# Mettl3 (Sal-like protein 2), Cricetulus griseus [A0A061IKX7]

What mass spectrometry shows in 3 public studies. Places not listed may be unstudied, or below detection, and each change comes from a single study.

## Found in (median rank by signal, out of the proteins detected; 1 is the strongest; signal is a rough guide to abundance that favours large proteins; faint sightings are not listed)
- CHO cells	no. 310 of 1100 (1 study)
- CHO-K1 cells	no. 2200 of 3700 (2 studies, 1900 to 2400)

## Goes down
- CHO DP-12 cells in fed-batch suspension culture, day 6 | concentrated feed (hyperosmolality) vs control medium addition, day 6 | 1.8x (n=4)